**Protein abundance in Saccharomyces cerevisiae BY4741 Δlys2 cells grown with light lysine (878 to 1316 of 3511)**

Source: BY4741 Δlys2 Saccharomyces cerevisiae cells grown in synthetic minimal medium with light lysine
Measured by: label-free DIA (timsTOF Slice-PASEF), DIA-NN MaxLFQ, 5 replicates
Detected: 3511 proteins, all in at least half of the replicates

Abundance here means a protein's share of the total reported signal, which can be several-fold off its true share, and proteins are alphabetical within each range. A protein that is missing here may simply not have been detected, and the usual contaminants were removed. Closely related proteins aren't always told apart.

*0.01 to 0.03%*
Gene	Protein id	Protein
ACH1	P32316	Acetyl-CoA hydrolase
ADD66	P36040	Proteasome assembly chaperone 2
ADE8	P04161	Phosphoribosylglycinamide formyltransferase
AFG3	P39925	Mitochondrial inner membrane m-AAA protease component YTA10
AIM29	P36154	Altered inheritance rate of mitochondria protein 29
AIM46	P38885	Altered inheritance of mitochondria protein 46, mitochondrial
AKR1	P39010	Palmitoyltransferase AKR1
ALG9	P53868	Alpha-1,2-mannosyltransferase ALG9
ALT1	P52893	Alanine aminotransferase, mitochondrial
APE4	P38821	Aspartyl aminopeptidase 4
ARF3	P40994	ADP-ribosylation factor 3
ARL1	P38116	ADP-ribosylation factor-like protein 1
ARP9	Q05123	Actin-like protein ARP9
ATP20	Q12233	ATP synthase subunit g, mitochondrial
AVT7	P40501	Vacuolar amino acid transporter 7
BCH1	Q05029	Protein BCH1
BDF1	P35817	Bromodomain-containing factor 1
BET3	P36149	Trafficking protein particle complex subunit BET3
BNA5	Q05979	Kynureninase
BRX1	Q08235	Ribosome biogenesis protein BRX1
CAB2	P40506	Phosphopantothenate--cysteine ligase CAB2
CAF16	P43569	CCR4-associated factor 16
CCA1	P21269	CCA tRNA nucleotidyltransferase, mitochondrial
CCR4	P31384	CCR4-Not complex 3'-5'-exoribonuclease subunit Ccr4
CCS1	P40202	Superoxide dismutase 1 copper chaperone
CCT4	P39078	T-complex protein 1 subunit delta
CDC10	P25342	Cell division control protein 10
CDC34	P14682	Ubiquitin-conjugating enzyme E2-34 kDa
CDC53	Q12018	Cell division control protein 53
CDC55	Q00362	Protein phosphatase PP2A regulatory subunit B
CDS1	P38221	Phosphatidate cytidylyltransferase
CEG1	Q01159	mRNA-capping enzyme subunit alpha
CHD1	P32657	Chromo domain-containing protein 1
CHO2	P05374	Phosphatidylethanolamine N-methyltransferase
CIR2	Q08822	Probable electron transfer flavoprotein-ubiquinone oxidoreductase, mitochondrial
CKB1	P43639	Casein kinase II subunit beta
CKS1	P20486	Cyclin-dependent kinases regulatory subunit
CMK2	P22517	Calcium/calmodulin-dependent protein kinase II
CNB1	P25296	Calcineurin subunit B
COX5A	P00424	Cytochrome c oxidase subunit 5A, mitochondrial
CRH1	P53301	Congo red hypersensitive protein 1
CSE1	P33307	Importin alpha re-exporter
CTT1	P06115	Catalase T
DAL7	P21826	Malate synthase 2
DAP1	Q12091	Damage response protein 1
DCP2	P53550	m7GpppN-mRNA hydrolase
DDI1	P40087	DNA damage-inducible protein 1
DIG1	Q03063	Down-regulator of invasive growth 1
DIS3	Q08162	Exosome complex exonuclease DIS3
DLD2	P46681	D-2-hydroxyglutarate--pyruvate transhydrogenase DLD2
DOT6	P40059	Transcriptional regulatory protein DOT6
DPH5	P32469	Diphthine methyl ester synthase
ELP3	Q02908	Elongator complex protein 3
EMP24	P32803	Endosomal protein P24B
EMW1	P42842	Essential for maintenance of the cell wall protein 1
ENP1	P38333	Essential nuclear protein 1
ENT3	P47160	Epsin-3
ERG11	P10614	Lanosterol 14-alpha demethylase CYP51
ERG28	P40030	Ergosterol biosynthetic protein 28
ERO1	Q03103	Endoplasmic oxidoreductin-1
ESC1	Q03661	Silent chromatin protein ESC1
ESS1	P22696	Peptidyl-prolyl cis-trans isomerase ESS1
ETT1	Q08421	Enhancer of translation termination 1
FAP7	Q12055	Adenylate kinase isoenzyme 6 homolog FAP7
FET5	P43561	Iron transport multicopper oxidase FET5
FIS1	P40515	Mitochondrial fission 1 protein
FMP25	Q08023	Protein FMP25, mitochondrial
FMP41	P53889	Oxaloacetate tautomerase FMP41, mitochondrial
FOL2	P51601	GTP cyclohydrolase 1
FPR4	Q06205	FK506-binding protein 4
FTR1	P40088	Plasma membrane iron permease
GIM5	Q04493	Prefoldin subunit 5
GLC3	P32775	1,4-alpha-glucan-branching enzyme
GPM2	Q12008	Phosphoglycerate mutase 2
GPT2	P36148	Glycerol-3-phosphate O-acyltransferase 2
GRE2	Q12068	NADPH-dependent methylglyoxal reductase GRE2
GRX8	Q05926	Glutaredoxin-8
GSH2	Q08220	Glutathione synthetase GSH2
GUT2	P32191	Glycerol-3-phosphate dehydrogenase, mitochondrial
HBN1	Q96VH4	Putative nitroreductase HBN1
HCH1	P53834	Hsp90 co-chaperone HCH1
HEM12	P32347	Uroporphyrinogen decarboxylase
HEM2	P05373	Delta-aminolevulinic acid dehydratase
HGH1	P48362	Protein HGH1
HHO1	P53551	Histone H1
HOC1	P47124	Putative glycosyltransferase HOC1
IFA38	P38286	Very-long-chain 3-oxoacyl-CoA reductase
IMG1	P25626	Large ribosomal subunit protein bL19m
IML2	P47031	Inclusion body clearance protein IML2
IMP2'	P32351	Sugar utilization regulatory protein IMP2
INP53	Q12271	Polyphosphatidylinositol phosphatase INP53
IRC24	P40580	Benzil reductase ((S)-benzoin forming) IRC24
ISC1	P40015	Inositol phosphosphingolipids phospholipase C
ISN1	Q99312	IMP-specific 5'-nucleotidase 1
IST2	P38250	Increased sodium tolerance protein 2
KOG1	P38873	Target of rapamycin complex 1 subunit KOG1
KRE33	P53914	RNA cytidine acetyltransferase
KTR3	P38130	Probable mannosyltransferase KTR3
LAG1	P38703	Ceramide synthase LAG1
LEA1	Q08963	U2 small nuclear ribonucleoprotein A'
LHS1	P36016	Heat shock protein 70 homolog LHS1
LSB1	P53281	LAS seventeen-binding protein 1
LSB5	P25369	LAS seventeen-binding protein 5
LSM12	P38828	Protein LSM12
LSM2	P38203	LSM complex subunit LSM2
LYS4	P49367	Homoaconitase, mitochondrial
MAP2	P38174	Methionine aminopeptidase 2
MCA1	Q08601	Metacaspase-1
MCM3	P24279	DNA replication licensing factor MCM3
MDJ1	P35191	DnaJ homolog 1, mitochondrial
MDN1	Q12019	Midasin
MEP2	P41948	Ammonium transporter MEP2
MGM101	P32787	Mitochondrial genome maintenance protein MGM101
MHT1	Q12525	Homocysteine S-methyltransferase 1
MIC26	P50087	MICOS subunit MIC26
MLP1	Q02455	Protein MLP1
MNN11	P46985	Probable alpha-1,6-mannosyltransferase MNN11
MNN2	P38069	Alpha-1,2-mannosyltransferase MNN2
MNN5	P46982	Alpha-1,2-mannosyltransferase MNN5
MNN9	P39107	Mannan polymerase complexes subunit MNN9
MOG1	P47123	Nuclear import protein MOG1
MON2	P48563	Protein MON2
MRP7	P12687	Large ribosomal subunit protein bL27m
MRT4	P33201	Ribosome assembly factor MRT4
MSC1	Q03104	Meiotic sister chromatid recombination protein 1
MYO2	P19524	Myosin-2
MYO5	Q04439	Myosin-5
NAB2	P32505	Nuclear polyadenylated RNA-binding protein NAB2
NAM7	P30771	ATP-dependent helicase NAM7
NDE1	P40215	External NADH-ubiquinone oxidoreductase 1, mitochondrial
NFU1	P32860	NifU-like protein, mitochondrial
NGL2	Q03264	RNA exonuclease NGL2
NHP6A	P11632	Non-histone chromosomal protein 6A
NMT1	P14743	Glycylpeptide N-tetradecanoyltransferase
NNR1	P40165	NAD(P)H-hydrate epimerase
NOC2	P39744	Nucleolar complex protein 2
NOP2	P40991	25S rRNA (cytosine(2870)-C(5))-methyltransferase
NOT3	P06102	General negative regulator of transcription subunit 3
NOT5	Q12514	General negative regulator of transcription subunit 5
NPR1	P22211	Nitrogen permease reactivator protein
NTH1	P32356	Cytosolic neutral trehalase
NUC1	P08466	Mitochondrial nuclease
NUG1	P40010	Nuclear GTP-binding protein NUG1
NUM1	Q00402	Nuclear migration protein NUM1
NUP145	P49687	Nucleoporin NUP145
OM45	P16547	Mitochondrial outer membrane protein OM45
ORM1	P53224	Protein ORM1
OSH6	Q02201	Oxysterol-binding protein homolog 6
PCS60	P38137	Oxalate--CoA ligase
PDR12	Q02785	ATP-dependent permease PDR12
PEP1	P32319	Vacuolar protein sorting/targeting protein VPS10
PGA2	P53903	Processing of GAS1 and ALP protein 2
PGC1	Q08959	Phosphatidylglycerol phospholipase C
PGM1	P33401	Phosphoglucomutase 1
PHB1	P40961	Prohibitin-1
PHO13	P19881	4-nitrophenylphosphatase
PHO85	P17157	Cyclin-dependent protein kinase PHO85
PHO86	P46956	Inorganic phosphate transporter PHO86
PIS1	P06197	CDP-diacylglycerol--inositol 3-phosphatidyltransferase
PMR1	P13586	Calcium-transporting ATPase 1
PMT1	P33775	Dolichyl-phosphate-mannose--protein mannosyltransferase 1
PMU1	P36069	Probable phosphoglycerate mutase PMU1
PPT1	P53043	Serine/threonine-protein phosphatase T
PRM15	Q03262	Phosphoribomutase
PRS1	P32895	Ribose-phosphate pyrophosphokinase 1
PRS4	P38063	Ribose-phosphate pyrophosphokinase 4
PRS5	Q12265	Ribose-phosphate pyrophosphokinase 5
PTC3	P34221	Protein phosphatase 2C homolog 3
PUF6	Q04373	Pumilio homology domain family member 6
PUP2	P32379	Proteasome subunit alpha type-5
PYC2	P32327	Pyruvate carboxylase 2
QDR2	P40474	Quinidine resistance protein 2
QNS1	P38795	Glutamine-dependent NAD(+) synthetase
RBG2	P53295	Ribosome-interacting GTPase 2
RCK2	P38623	Serine/threonine-protein kinase RCK2
RFA1	P22336	Replication factor A protein 1
RGI1	P40043	Respiratory growth induced protein 1
RHO2	P06781	GTP-binding protein RHO2
RIP1	P08067	Cytochrome b-c1 complex subunit Rieske, mitochondrial
RKI1	Q12189	Ribose-5-phosphate isomerase
RNR1	P21524	Ribonucleoside-diphosphate reductase large chain 1
RPA12	P32529	DNA-directed RNA polymerase I subunit RPA12
RPA14	P50106	DNA-directed RNA polymerase I subunit RPA14
RPB8	P20436	DNA-directed RNA polymerases I, II, and III subunit RPABC3
RPL22B	P56628	Large ribosomal subunit protein eL22B
RPN10	P38886	26S proteasome regulatory subunit RPN10
RPO26	P20435	DNA-directed RNA polymerases I, II, and III subunit RPABC2
RPT2	P40327	26S proteasome regulatory subunit 4 homolog
RRB1	Q04225	Ribosome assembly protein RRB1
RRP3	P38712	ATP-dependent rRNA helicase RRP3
RSC8	P43609	Chromatin structure-remodeling complex protein RSC8
RSN1	Q03516	Uncharacterized protein RSN1
RSP5	P39940	E3 ubiquitin-protein ligase RSP5
RTF1	P53064	RNA polymerase-associated protein RTF1
RTS1	P38903	Serine/threonine-protein phosphatase 2A 56 kDa regulatory subunit delta isoform
SAM4	Q08985	Homocysteine S-methyltransferase 2
SBA1	P28707	Co-chaperone protein SBA1
SDH2	P21801	Succinate dehydrogenase [ubiquinone] iron-sulfur subunit, mitochondrial
SDS22	P36047	Protein phosphatase 1 regulatory subunit SDS22
SDS24	P38314	Protein SDS24
SEC22	P22214	Protein transport protein SEC22
SEC23	P15303	Protein transport protein SEC23
SEC61	P32915	Protein transport protein SEC61
SEC62	P21825	Translocation protein SEC62
SEC65	P29478	Signal recognition particle subunit SEC65
SER2	P42941	Phosphoserine phosphatase
SFB3	P38810	SED5-binding protein 3
SFT2	P38166	Protein transport protein SFT2
SGT1	Q08446	Protein SGT1
SHE10	P53075	Outer spore wall assembly protein SHE10
SIP2	P34164	SNF1 protein kinase subunit beta-2
SLT2	Q00772	Mitogen-activated protein kinase SLT2/MPK1
SMB1	P40018	Small nuclear ribonucleoprotein-associated protein B
SNL1	P40548	HSP70 co-chaperone SNL1
SOL2	P37262	6-phosphogluconolactonase-like protein 2
SPN1	Q06505	Transcription factor SPN1
SPT16	P32558	FACT complex subunit SPT16
SPT5	P27692	Transcription elongation factor SPT5
SPT6	P23615	Transcription elongation factor SPT6
SRO9	P25567	RNA-binding protein SRO9
SRP40	P32583	Suppressor protein SRP40
SRP72	P38688	Signal recognition particle subunit SRP72
SSH1	P38353	Sec sixty-one protein homolog
STO1	P34160	Nuclear cap-binding protein complex subunit 1
STR2	P47164	Cystathionine gamma-synthase
STT3	P39007	Dolichyl-diphosphooligosaccharide--protein glycosyltransferase subunit STT3
SWH1	P35845	Oxysterol-binding protein homolog 1
SWP1	Q02795	Dolichyl-diphosphooligosaccharide--protein glycosyltransferase subunit SWP1
TFG2	P41896	Transcription initiation factor IIF subunit beta
THI20	Q08224	Hydroxymethylpyrimidine/phosphomethylpyrimidine kinase THI20
THR1	P17423	Homoserine kinase
TIF4631	P39935	Eukaryotic initiation factor 4F subunit p150
TIM44	Q01852	Mitochondrial import inner membrane translocase subunit TIM44
TMA108	P40462	Protein TMA108
TOM7	P53507	Mitochondrial import receptor subunit TOM7
TOP2	P06786	DNA topoisomerase 2
TPO4	Q12256	Polyamine transporter 4
TRM82	Q03774	tRNA (guanine-N(7)-)-methyltransferase non-catalytic subunit TRM82
TRP4	P07285	Anthranilate phosphoribosyltransferase
TRX3	P25372	Thioredoxin-3, mitochondrial
TUB3	P09734	Tubulin alpha-3 chain
TUM1	Q08686	Thiosulfate sulfurtransferase TUM1
TWF1	P53250	Twinfilin-1
TYR1	P20049	Prephenate dehydrogenase [NADP(+)]
UBC1	P21734	Ubiquitin-conjugating enzyme E2 1
UBP3	Q01477	Ubiquitin carboxyl-terminal hydrolase 3
UBP6	P43593	Ubiquitin carboxyl-terminal hydrolase 6
UBX4	P54730	UBX domain-containing protein 4
UMP1	P38293	Proteasome maturation factor UMP1
URA8	P38627	CTP synthase 2
USO1	P25386	Intracellular protein transport protein USO1
UTP13	Q05946	U3 small nucleolar RNA-associated protein 13
VAC8	P39968	Vacuolar protein 8
VPS13	Q07878	Intermembrane lipid transfer protein VPS13
VPS21	P36017	Vacuolar protein sorting-associated protein 21
VPS74	Q06385	Vacuolar protein sorting-associated protein 74
VPS75	P53853	Vacuolar protein sorting-associated protein 75
VTC3	Q02725	Vacuolar transporter chaperone 3 complex subunit 3
VTC4	P47075	Vacuolar transporter chaperone complex subunit 4
WHI2	P12611	Growth regulation protein
WWM1	P43582	WW domain-containing protein WWM1
XPT1	P47165	Xanthine phosphoribosyltransferase 1
YAR1	P46683	Ankyrin repeat-containing protein YAR1
YAT2	P40017	Carnitine O-acetyltransferase YAT2
YCF1	P39109	Metal resistance protein YCF1
YCR043C	P25361	Uncharacterized protein YCR043C
YER152C	P10356	Uncharacterized protein YER152C
YER156C	P40093	MYG1 protein YER156C
YET1	P35723	Endoplasmic reticulum transmembrane protein 1
YFR006W	P43590	Uncharacterized peptidase YFR006W
YGL242C	P53066	Ankyrin repeat-containing protein YGL242C
YHB1	P39676	Flavohemoprotein
YIP4	P53093	Protein YIP4
YIR035C	P40579	Uncharacterized oxidoreductase YIR035C
YJL055W	P47044	LOG family protein YJL055W
YKL100C	P34248	Probable intramembrane protease YKL100C
YLR118C	Q12354	Acyl-protein thioesterase 1
YLR225C	Q05948	Uncharacterized SVF1-like protein YLR225C
YMR31	P19955	Alpha-ketoglutarate dehydrogenase subunit 4, mitochondrial
YOL057W	Q08225	Probable dipeptidyl peptidase 3
YOL098C	Q12496	Uncharacterized protein YOL098C
YPK1	P12688	Serine/threonine-protein kinase YPK1
YPR127W	Q06494	Putative pyridoxal reductase
YPT10	P38146	GTP-binding protein YPT10
YRA2	P36036	RNA annealing protein YRA2

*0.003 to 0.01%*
Gene	Accession	Protein
ADH5	P38113	Alcohol dehydrogenase 5
AIM2	P39721	Protein AIM2
AIM41	Q12032	Altered inheritance of mitochondria protein 41, mitochondrial
AMD1	P15274	AMP deaminase
AMS1	P22855	Alpha-mannosidase
ANP1	P32629	Mannan polymerase II complex ANP1 subunit
APL4	Q12028	AP-1 complex subunit gamma-1
AST1	P35183	Protein AST1
ATG27	P46989	Autophagy-related protein 27
ATG42	P38109	Vacuolar serine-type carboxypeptidase ATG42
ATP12	P22135	Protein ATP12, mitochondrial
ATP15	P21306	ATP synthase subunit epsilon, mitochondrial
ATP17	Q06405	ATP synthase subunit f, mitochondrial
BIO4	P53630	Dethiobiotin synthetase
CCW14	O13547	Covalently-linked cell wall protein 14
CDC11	P32458	Cell division control protein 11
CDC21	P06785	Thymidylate synthase
CDC24	P11433	Cell division control protein 24
CDC39	P25655	General negative regulator of transcription subunit 1
CGI121	Q03705	EKC/KEOPS complex subunit CGI121
CKA2	P19454	Casein kinase II subunit alpha'
COX12	Q01519	Cytochrome c oxidase subunit 12, mitochondrial
CWH41	P53008	Mannosyl-oligosaccharide glucosidase
CWH43	P25618	Protein CWH43
CYC8	P14922	General transcriptional corepressor CYC8
CYM1	P32898	Presequence protease, mitochondrial
DAP2	P18962	Dipeptidyl aminopeptidase B
DEF1	P35732	RNA polymerase II degradation factor 1
DID2	P69771	Vacuolar protein-sorting-associated protein 46
DPL1	Q05567	Sphingosine-1-phosphate lyase
DSL1	P53847	Protein transport protein DSL1
EAP1	P36041	Protein EAP1
EBP2	P36049	rRNA-processing protein EBP2
ECM29	P38737	Proteasome component ECM29
ELP2	P42935	Elongator complex protein 2
EMP70	P32802	Transmembrane 9 superfamily member 1
ENT4	Q07872	Epsin-4
ERP4	Q12450	Protein ERP4
FES1	P38260	Hsp70 nucleotide exchange factor FES1
FRA1	Q07825	Putative Xaa-Pro aminopeptidase FRA1
GAA1	P39012	GPI transamidase component GAA1
GCD6	P32501	Translation initiation factor eIF2B subunit epsilon
GET4	Q12125	Golgi to ER traffic protein 4
GLO1	P50107	Glyoxalase I
GLO3	P38682	ADP-ribosylation factor GTPase-activating protein GLO3
GON7	P46984	EKC/KEOPS complex subunit GON7
GRX5	Q02784	Monothiol glutaredoxin-5, mitochondrial
HRB1	P38922	Serine/arginine (SR)-type shuttling mRNA binding protein HRB1
IDH1	P28834	Isocitrate dehydrogenase [NAD] subunit 1, mitochondrial
JLP1	Q12358	Alpha-ketoglutarate-dependent sulfonate dioxygenase
KAE1	P36132	tRNA N6-adenosine threonylcarbamoyltransferase
KAP95	Q06142	Importin subunit beta-1
KTR1	P27810	Alpha-1,2 mannosyltransferase KTR1
LCB2	P40970	Serine palmitoyltransferase 2
LCB3	P47013	Dihydrosphingosine 1-phosphate phosphatase LCB3
LOA1	Q06508	Lysophosphatidic acid:oleoyl-CoA acyltransferase 1
LSB3	P43603	LAS seventeen-binding protein 3
LSM4	P40070	LSM complex subunit LSM4
MAK21	Q12176	Ribosome biogenesis protein MAK21
MCD4	P36051	GPI ethanolamine phosphate transferase 1
MCM5	P29496	Minichromosome maintenance protein 5
MDE1	P47095	Methylthioribulose-1-phosphate dehydratase
MDG1	P53885	Signal transduction protein MDG1
MDM20	Q12387	N-terminal acetyltransferase B complex subunit MDM20
MEX67	Q99257	mRNA export factor MEX67
MPD1	Q12404	Protein disulfide-isomerase MPD1
MPD2	Q99316	Protein disulfide isomerase MPD2
MRPL15	P36523	Large ribosomal subunit protein mL57
MRPL6	P32904	Large ribosomal subunit protein uL6m
MRPS9	P38120	Small ribosomal subunit protein uS9m
MSC2	Q03455	Probable zinc transporter MSC2
MSH2	P25847	DNA mismatch repair protein MSH2
MSN5	P52918	Protein MSN5
MSS116	P15424	ATP-dependent RNA helicase MSS116, mitochondrial
MSS51	P32335	Protein MSS51, mitochondrial
MTR2	P34232	mRNA transport regulator MTR2
MYO3	P36006	Myosin-3
NAB6	Q03735	RNA-binding protein NAB6
NAN1	Q02931	NET1-associated nuclear protein 1
NBR9	Q08954	Endonuclease NBR9
NET1	P47035	Nucleolar protein NET1
NFS1	P25374	Cysteine desulfurase, mitochondrial
NIC96	P34077	Nucleoporin NIC96
NNT1	Q05874	Protein N-terminal and lysine N-methyltransferase EFM7
NOG1	Q02892	Nucleolar GTP-binding protein 1
NOP6	Q07623	Nucleolar protein 6
NOP7	P53261	Pescadillo homolog
NUP133	P36161	Nucleoporin NUP133
NUP60	P39705	Nucleoporin NUP60
OCA1	P50946	Putative tyrosine-protein phosphatase OCA1
OST1	P41543	Dolichyl-diphosphooligosaccharide--protein glycosyltransferase subunit 1
OST5	Q92316	Dolichyl-diphosphooligosaccharide--protein glycosyltransferase subunit OST5
OXP1	P28273	5-oxoprolinase
PBP1	P53297	PAB1-binding protein 1
PIM1	P36775	Lon protease homolog, mitochondrial
PIN3	Q06449	[PSI+] inducibility protein 3
PMC1	P38929	Calcium-transporting ATPase 2
PPZ1	P26570	Serine/threonine-protein phosphatase PP-Z1
PRS3	P38689	Ribose-phosphate pyrophosphokinase 3
PSD1	P39006	Phosphatidylserine decarboxylase proenzyme 1, mitochondrial
PTC7	P38797	Protein phosphatase 2C homolog 7, mitochondrial
PYK2	P52489	Pyruvate kinase 2
RBK1	P25332	Ribokinase
RBL2	P48606	Tubulin-specific chaperone A
REB1	P21538	DNA-binding protein REB1
RFC2	P40348	Replication factor C subunit 2
RFC3	P38629	Replication factor C subunit 3
RHO5	P53879	GTP-binding protein RHO5
RPB3	P16370	DNA-directed RNA polymerase II subunit RPB3
RPL37B	P51402	Large ribosomal subunit protein eL37B
RQC2	Q12532	Ribosome quality control complex subunit 2
RRP4	P38792	Exosome complex component RRP4
RSC6	P25632	Chromatin structure-remodeling complex protein RSC6
RSC9	Q03124	Chromatin structure-remodeling complex subunit RSC9
RTG2	P32608	Retrograde regulation protein 2
SAM35	P14693	Sorting assembly machinery 35 kDa subunit
SEC66	P33754	Translocation protein SEC66
SFH5	P47008	Phosphatidylinositol transfer protein SFH5
SMF3	Q12078	Iron transporter SMF3
SNF1	P06782	Carbon catabolite-derepressing protein kinase
SPC1	P46965	Signal peptidase complex subunit 1
SRB2	P34162	Mediator of RNA polymerase II transcription subunit 20
SRN2	Q99176	Protein SRN2
SRP68	P38687	Signal recognition particle subunit SRP68
SVL3	Q03088	Styryl dye vacuolar localization protein 3
SYP1	P25623	Suppressor of yeast profilin deletion
TCB2	P48231	Tricalbin-2
TCD2	P36101	tRNA threonylcarbamoyladenosine dehydratase 2
TIF35	Q04067	Eukaryotic translation initiation factor 3 subunit G
TIM9	O74700	Mitochondrial import inner membrane translocase subunit TIM9
TOS1	P38288	Probable circularly permuted 1,3-beta-glucanase TOS1
TPA1	P40032	Prolyl 3,4-dihydroxylase TPA1
TPO3	Q06451	Polyamine transporter 3
TYW3	P53177	tRNA wybutosine-synthesizing protein 3
UBA4	P38820	Adenylyltransferase and sulfurtransferase UBA4
UBP2	Q01476	Ubiquitin carboxyl-terminal hydrolase 2
UGA1	P17649	4-aminobutyrate aminotransferase
URA3	P03962	Orotidine 5'-phosphate decarboxylase
UTP22	P53254	U3 small nucleolar RNA-associated protein 22
UTP4	Q06679	U3 small nucleolar RNA-associated protein 4
UTR2	P32623	Congo red hypersensitive protein 2
YET3	Q07451	Endoplasmic reticulum transmembrane protein 3
YGR117C	P53270	Uncharacterized protein YGR117C
YJL068C	P40363	S-formylglutathione hydrolase
YJR142W	P47173	Uncharacterized protein YJR142W
YKL069W	P36088	Free methionine-R-sulfoxide reductase
YKL091C	P33324	CRAL-TRIO domain-containing protein YKL091C
YLR287C	Q05881	Uncharacterized protein YLR287C
YML082W	Q04533	Putative cystathionine gamma-synthase YML082W
YNL115C	P53925	Uncharacterized vacuolar membrane protein YNL115C
YPT52	P36018	GTP-binding protein YPT52
YRB2	P40517	Ran-specific GTPase-activating protein 2
YTM1	Q12024	Ribosome biogenesis protein YTM1
YUH1	P35127	Ubiquitin carboxyl-terminal hydrolase YUH1